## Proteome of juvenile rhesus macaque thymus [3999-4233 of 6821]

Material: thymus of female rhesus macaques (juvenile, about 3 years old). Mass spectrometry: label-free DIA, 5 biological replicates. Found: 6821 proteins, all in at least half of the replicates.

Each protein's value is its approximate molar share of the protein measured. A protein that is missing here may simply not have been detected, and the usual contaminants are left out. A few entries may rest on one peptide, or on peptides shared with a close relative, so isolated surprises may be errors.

PKN1 (Serine/threonine-protein kinase N1): 7.5 ppm; C5 (Complement C5): 7.5 ppm; EGFR (Receptor protein-tyrosine kinase): 7.5 ppm; A0A1D5QIS1: 7.5 ppm; BLOC1S2 (Biosis of lysosomal organelles complex 1 subunit 2): 7.5 ppm; PPP4R3A (SMEK homolog 1): 7.5 ppm; A0A1D5Q2V4: 7.5 ppm; METTL14 (N(6)-adenosine-methyltransferase non-catalytic subunit METTL14): 7.4 ppm; A0A1D5RCH0: 7.4 ppm; TGOLN2 (Trans-golgi network protein 2): 7.4 ppm; NFIB (Nuclear factor 1): 7.4 ppm; A0A1D5Q052: 7.4 ppm; ZC3H18 (Zinc finger CCCH-type containing 18): 7.4 ppm; A0A1D5QX22: 7.4 ppm; EVI2B (Ecotropic viral integration site 2B): 7.4 ppm; F6TRP5: 7.4 ppm; ANAPC4 (Anaphase-promoting complex subunit 4): 7.4 ppm; LOC714675 (LRRC37A/B like protein 1 C-terminal domain-containing protein): 7.4 ppm; F6WYP5: 7.4 ppm; CXXC1 (CXXC-type zinc finger protein 1): 7.4 ppm; SAAL1 (Protein SAAL1): 7.4 ppm; F6ZDE9: 7.4 ppm; PKP1 (Plakophilin-1): 7.4 ppm; POLDIP2 (Polymerase delta-interacting protein 2): 7.4 ppm; F7G890: 7.4 ppm; EGK_01310 (Cornifin): 7.4 ppm.
F7A6C9: 7.4 ppm; EMILIN1 (EMILIN-1): 7.4 ppm; A0A1D5Q0I1: 7.4 ppm; ACP5 (Tartrate-resistant acid phosphatase type 5): 7.4 ppm; A0A1D5QZV7: 7.4 ppm; FAM107B (Family with sequence similarity 107 member B): 7.4 ppm; SP140 (SP140 nuclear body protein): 7.4 ppm; TMX2 (Thioredoxin-related transmembrane protein 2): 7.4 ppm; TFIP11 (Tuftelin-interacting protein 11): 7.4 ppm; CCDC47 (PAT complex subunit CCDC47): 7.4 ppm; SNX17 (Sorting nexin-17): 7.4 ppm; FABP6 (Fatty acid binding protein 6): 7.4 ppm; EGK_18699 (Mitochondrial peptide methionine sulfoxide reductase): 7.4 ppm; ZMIZ1 (Zinc finger MIZ-type containing 1): 7.4 ppm; F7EX02: 7.4 ppm; SKIC2 (Superkiller complex protein 2): 7.4 ppm; A0A1D5QJG0: 7.4 ppm; EGK_06107 (Integrator complex subunit 5): 7.4 ppm; TRAF6 (TNF receptor-associated factor 6): 7.4 ppm; PALLD (Palladin): 7.4 ppm; VTI1B (Vesicle transport through interaction with t-SNAREs 1B): 7.4 ppm; NAA35 (N-alpha-acetyltransferase 35, NatC auxiliary subunit): 7.4 ppm; CHPT1 (Cholinephosphotransferase 1): 7.4 ppm; UGDH (UDP-glucose 6-dehydrogenase): 7.4 ppm; GTF2F1 (Transcription initiation factor IIF subunit alpha): 7.4 ppm; ATG5 (Autophagy protein 5): 7.4 ppm.
PSMB11 (Proteasome subunit beta): 7.4 ppm; NOL10 (Nucleolar protein 10): 7.4 ppm; EGK_13645 (T-cell surface glycoprotein CD3 zeta chain): 7.4 ppm; A0A1D5QFQ1: 7.3 ppm; IL4I1 (Amine oxidase): 7.3 ppm; ERAL1 (GTPase Era, mitochondrial): 7.3 ppm; ITIH4 (Inter-alpha-trypsin inhibitor heavy chain 4): 7.3 ppm; RPS6KA4 (non-specific serine/threonine protein kinase): 7.3 ppm; FOCAD (Focadhesin): 7.3 ppm; INTS8 (Integrator complex subunit 8): 7.3 ppm; MZT1 (Mitotic-spindle organizing protein 1): 7.3 ppm; NR2C2 (Nuclear receptor subfamily 2 group C member 2): 7.3 ppm; A0A1D5QWN5 (Ig-like domain-containing protein): 7.3 ppm; SCAF11 (SR-related CTD associated factor 11): 7.3 ppm; F7GLH7: 7.3 ppm; ABCA8 (ATP binding cassette subfamily A member 8): 7.3 ppm; EGK_00954 (DBIRD complex subunit ZNF326): 7.3 ppm; CD55 (Complement decay-accelerating factor): 7.3 ppm; MRPL4 (Large ribosomal subunit protein uL4m): 7.3 ppm; A0A1D5Q3H4: 7.3 ppm; EGK_16402 (Zinc finger RNA-binding protein): 7.3 ppm; DIMT1 (rRNA adenine N(6)-methyltransferase): 7.3 ppm; PHF14 (PHD finger protein 14): 7.3 ppm; BRAT1 (BRCA1 associated ATM activator 1): 7.3 ppm; A0A1D5R2U1: 7.3 ppm; CD34 (CD34 molecule): 7.3 ppm.
REL (REL proto-onco, NF-kB subunit): 7.3 ppm; EGK_01700 (Laminin subunit beta-3): 7.3 ppm; PDE5A (Phosphodiesterase): 7.3 ppm; FCGRT (IgG receptor FcRn large subunit p51): 7.3 ppm; F6Z628: 7.2 ppm; IGFN1 (Immunoglobulin-like and fibronectin type III domain-containing protein 1): 7.2 ppm; GRIPAP1 (GRIP1 associated protein 1): 7.2 ppm; CAPS (Calcyphosin): 7.2 ppm; F6VEP0: 7.2 ppm; EGK_12364 (Transducin beta-like protein 3): 7.2 ppm; F6W9X4: 7.2 ppm; ELAC2 (Zinc phosphodiesterase ELAC protein 2): 7.2 ppm; A0A1D5R169: 7.2 ppm; MLLT1 (MLLT1 super elongation complex subunit): 7.2 ppm; KCNAB2 (Voltage-gated potassium channel subunit beta-2): 7.2 ppm; BET1 (BET1 homolog): 7.2 ppm; CCND3 (Mediator of RNA polymerase II transcription subunit 20): 7.2 ppm; F7BTC4: 7.2 ppm; ARRB1 (Beta-arrestin-1): 7.2 ppm; SSNA1 (SS nuclear autoantigen 1): 7.2 ppm; SAP30 (Histone deacetylase complex subunit SAP30): 7.2 ppm; MYD88 (Myeloid differentiation primary response protein MyD88): 7.2 ppm; KIAA1217 (Sickle tail protein homolog isoform 1): 7.2 ppm; NT5DC1 (5'-nucleotidase domain-containing protein 1): 7.2 ppm; CYP20A1 (Cytochrome P450 family 20 subfamily A member 1): 7.2 ppm; EGK_09898 (BOS complex subunit NCLN): 7.2 ppm.
GAMT (Guanidinoacetate N-methyltransferase): 7.2 ppm; UAP1 (UDP-N-acetylhexosamine pyrophosphorylase): 7.2 ppm; TUBGCP2 (Gamma-tubulin complex component): 7.2 ppm; EGK_12924 (Probable RNA polymerase II nuclear localization protein SLC7A6OS): 7.2 ppm; WDR12 (Ribosome biogenesis protein WDR12): 7.2 ppm; BMP2K (non-specific serine/threonine protein kinase): 7.2 ppm; GMPR (GMP reductase): 7.2 ppm; NOP9 (NOP9 nucleolar protein): 7.2 ppm; CD14 (Monocyte differentiation antigen CD14): 7.1 ppm; RCN1 (Reticulocalbin-1): 7.1 ppm; EGK_11058 (NADP-retinol dehydrogenase): 7.1 ppm; CCNH (Cyclin-H): 7.1 ppm; LOC720399 (3-keto-steroid reductase/17-beta-hydroxysteroid dehydrogenase 7): 7.1 ppm; GATB (Glutamyl-tRNA(Gln) amidotransferase subunit B, mitochondrial): 7.1 ppm; KDM2B (Lysine-specific demethylase 2B): 7.1 ppm; GSK3B (Glycogen synthase kinase-3 beta): 7.1 ppm; COG4 (Conserved oligomeric Golgi complex subunit 4): 7.1 ppm; C13H2orf49 (Ashwin): 7.1 ppm; A0A1D5QG54: 7.1 ppm; F7HQD5: 7.1 ppm; G6PC3 (Glucose-6-phosphatase): 7.1 ppm; EGK_04243 (Sin3 histone deacetylase corepressor complex component SDS3): 7.1 ppm; PRCC (Proline rich mitotic checkpoint control factor): 7.1 ppm; NAT1 (arylamine N-acetyltransferase): 7.1 ppm; LIG3 (DNA ligase): 7.1 ppm; RNF113A (RING finger protein 113A): 7.1 ppm.
UTP4 (UTP4 small subunit processome component): 7.1 ppm; A0A1D5R2J4: 7.1 ppm; CDC23 (Cyclosome subunit 8): 7.1 ppm; A0A1D5R1Q2: 7.1 ppm; VPS39 (VPS39 subunit of HOPS complex): 7.1 ppm; CWC15 (Spliceosome-associated protein CWC15 homolog): 7.1 ppm; EGK_03943 (KRR1 small subunit processome component): 7.1 ppm; APOBR (Apolipoprotein B receptor): 7.1 ppm; DHX36 (ATP-dependent DNA/RNA helicase DHX36): 7.1 ppm; UBAP2 (Ubiquitin associated protein 2): 7.1 ppm; A0A1D5RI42: 7.1 ppm; XPO5 (Exportin-5): 7.1 ppm; SENP3 (SUMO specific peptidase 3): 7.1 ppm; F7HLC7: 7.1 ppm; RNF181 (E3 ubiquitin-protein ligase RNF181): 7.1 ppm; LOC712324 (COMM domain containing 4): 7.1 ppm; RORC (RAR related orphan receptor C): 7.1 ppm; LHPP (Phospholysine phosphohistidine inorganic pyrophosphate phosphatase): 7.1 ppm; ICMT (Protein-S-isoprenylcysteine O-methyltransferase): 7 ppm; NCF4 (Neutrophil cytosol factor 4): 7 ppm; CUL4A (Cullin-4A): 7 ppm; RBPMS (RNA binding protein, mRNA processing factor): 7 ppm; GULP1 (PTB domain-containing engulfment adapter protein 1): 7 ppm; ALG13 (UDP-N-acetylglucosamine transferase subunit ALG13): 7 ppm; SRBD1 (S1 RNA-binding domain-containing protein 1): 7 ppm; ZSCAN18 (Zinc finger and SCAN domain containing 18): 7 ppm.
SORT1 (Sortilin): 7 ppm; EGK_12920 (Nuclear factor of activated T-cells, cytoplasmic 3): 7 ppm; EFR3A (Protein EFR3 homolog A): 7 ppm; TXNL4A (Thioredoxin-like protein): 7 ppm; A0A1D5QIQ3: 7 ppm; COX16 (Cytochrome c oxidase assembly protein COX16 homolog, mitochondrial): 7 ppm; EGK_19449 (Enoyl-CoA hydratase domain-containing protein 3, mitochondrial): 7 ppm; EGK_02484 (E3 ubiquitin-protein ligase): 7 ppm; A0A0H4LFQ9 (Immunglobulin light chain variable region): 7 ppm; FOLR2 (Folate receptor beta): 7 ppm; MAP2K2 (Dual specificity mitogen-activated protein kinase kinase 2): 7 ppm; SMG1 (Serine/threonine-protein kinase SMG1): 7 ppm; EGK_16323 (Pachytene checkpoint protein 2 homolog): 7 ppm; ZNF512B (Zinc finger protein 512B): 7 ppm; MTMR6 (Myotubularin related protein 6): 7 ppm; NUDT15 (Nucleotide triphosphate diphosphatase NUDT15): 7 ppm; GBF1 (Golgi-specific brefeldin A-resistance guanine nucleotide exchange factor 1): 6.9 ppm; F6ZV06: 6.9 ppm; EGK_07116 (Condensin-2 complex subunit D3): 6.9 ppm; A0A1D5QZ11: 6.9 ppm; SCAF1 (SR-related CTD associated factor 1): 6.9 ppm; PELO (Protein pelota homolog): 6.9 ppm; SHFL (Shiftless antiviral inhibitor of ribosomal frameshifting): 6.9 ppm; RABGGTA (Geranylgeranyl transferase type-2 subunit alpha): 6.9 ppm; NME7 (NME/NM23 family member 7): 6.9 ppm; NRDC (Nardilysin): 6.9 ppm.
A0A1D5QEY1: 6.9 ppm; ASRGL1 (Isoaspartyl peptidase/L-asparaginase): 6.9 ppm; A0A1D5QZN6: 6.9 ppm; SEPTIN8 (Septin): 6.9 ppm; DCP1A (5'-(N(7)-methylguanosine 5'-triphospho)-[mRNA] hydrolase): 6.9 ppm; C8H8orf82 (Chromosome 8 C8orf82 homolog): 6.9 ppm; EGK_14743 (Anaphylatoxin-like domain-containing protein): 6.9 ppm; A0A1D5RK01: 6.9 ppm; GFM2 (Ribosome-releasing factor 2, mitochondrial): 6.9 ppm; TIMM23 (Mitochondrial import inner membrane translocase subunit TIM23): 6.9 ppm; F7GRE8: 6.9 ppm; ITGA1 (Integrin alpha-1): 6.9 ppm; G7MSK1: 6.9 ppm; A0A1D5QIR6: 6.9 ppm; EGK_05833 (triacylglycerol lipase): 6.9 ppm; TMED1 (Transmembrane p24 trafficking protein 1): 6.9 ppm; EGK_01782 (Chitotriosidase-1): 6.9 ppm; LOC722431 (Peptidase S1 domain-containing protein): 6.9 ppm; MRPL10 (Large ribosomal subunit protein uL10m): 6.9 ppm; RCL1 (RNA 3'-terminal phosphate cyclase-like protein): 6.9 ppm; A0A1D5R1J4: 6.8 ppm; TMEM209 (Transmembrane protein 209): 6.8 ppm; MOCS3 (Adenylyltransferase and sulfurtransferase MOCS3): 6.8 ppm; A0A1D5R394 (Large ribosomal subunit protein bL27m): 6.8 ppm; ARF3 (peptidylprolyl isomerase): 6.8 ppm; F6TS77: 6.8 ppm.
GPATCH11 (G patch domain-containing protein 11): 6.8 ppm; F6VL96: 6.8 ppm; MIPEP (Mitochondrial intermediate peptidase): 6.8 ppm; MZT2B (Mitotic spindle organizing protein 2B): 6.8 ppm; ALPL (Alkaline phosphatase): 6.8 ppm; A0A1D5Q208: 6.8 ppm; TAF10 (Transcription initiation factor TFIID subunit 10): 6.8 ppm; F6SWQ5: 6.8 ppm; SDSL (L-serine deaminase): 6.8 ppm; F7HIJ0: 6.8 ppm; F6VE23: 6.8 ppm; PACS1 (Phosphofurin acidic cluster sorting protein 1): 6.8 ppm; A0A1D5REJ0: 6.8 ppm; NPC1 (NPC intracellular cholesterol transporter 1): 6.8 ppm; COX1 (Cytochrome c oxidase subunit 1): 6.8 ppm; SYNM (Synemin): 6.8 ppm; ASCC2 (Activating signal cointegrator 1 complex subunit 2): 6.8 ppm; CEP170 (Centrosomal protein 170): 6.8 ppm; DPP7 (Dipeptidyl peptidase 2): 6.8 ppm; A0A1D5RBI2: 6.7 ppm; A0A1D5QSH5: 6.7 ppm; SPARC (SPARC): 6.7 ppm; TBC1D10B (TBC1 domain family member 10B): 6.7 ppm; CLIP2 (CAP-Gly domain containing linker protein 2): 6.7 ppm; EGK_07184 (1-acyl-sn-glycerol-3-phosphate acyltransferase): 6.7 ppm; HIF1AN (Hypoxia-inducible factor 1-alpha inhibitor): 6.7 ppm.
TAF15 (TATA-box binding protein associated factor 15): 6.7 ppm.